Pseudomonas aeruginosa PA4029 (VTT domain-containing protein)

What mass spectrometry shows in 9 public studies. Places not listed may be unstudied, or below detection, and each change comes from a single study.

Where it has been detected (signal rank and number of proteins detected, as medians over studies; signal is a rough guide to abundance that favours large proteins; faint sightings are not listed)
* cultured cells (Pseudomonas aeruginosa with Pseudomonas phage WCHPA-P1)  #900 of 3400 (1 study)
* cultured cells (Pseudomonas aeruginosa with Pseudomonas phage phiKZ)  #1200 of 3000 (2 studies, 1000 to 1500)
* cultured cells  #1700 of 3300 (7 studies, 1300 to 2700)

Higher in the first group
* carbenicillin (4 h) vs untreated 4 h control [Pseudomonas aeruginosa clinical isolate LESB58 grown in cation-adjusted Mueller-Hinton broth]: 3.6x (n=4)